Serum metabolites of calm Brahman (Bos indicus) bull calves four days after weaning versus at weaning

Calm male Brahman calves were sampled for serum at weaning and four days afterwards. Weaning ends suckling and separates calves from their dams, which changes diet, feed intake and stress physiology. Metabolites were measured by gas chromatography–time-of-flight mass spectrometry.

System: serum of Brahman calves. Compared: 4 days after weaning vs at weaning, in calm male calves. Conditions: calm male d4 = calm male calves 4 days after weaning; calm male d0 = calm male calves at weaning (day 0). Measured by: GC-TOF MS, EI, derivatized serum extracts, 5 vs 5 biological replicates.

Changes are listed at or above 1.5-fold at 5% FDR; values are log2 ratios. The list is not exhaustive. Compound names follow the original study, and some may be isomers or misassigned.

Of 119 compounds tested, 5 were higher and 8 lower in “calm male d4” than in “calm male d0”.

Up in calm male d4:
name	log2_fold_change	q
5-Methoxytryptamine	+2.4	0.04
Ribonic acid	+0.9	0.04
N-Methylalanine	+0.9	0.03
Mannose	+0.8	0.03
Glycerol	+0.7	0.04

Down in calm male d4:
metabolite	log2_fold_change	q
Lactulose	-2.0	0.007
trans-4-Hydroxyproline	-1.4	0.003
Proline	-1.2	0.03
Glycerol 3-phosphate	-1.2	0.03
Serine	-1.0	0.03
Threonine	-1.0	0.02
Methionine sulfoxide	-0.9	0.03
Tyrosine	-0.8	0.03

Several amino acids decline after weaning, including proline, trans-4-hydroxyproline, serine, threonine and tyrosine, and lactulose falls as milk intake ends. The large rise in 5-methoxytryptamine rests on a library spectral match and deserves independent confirmation.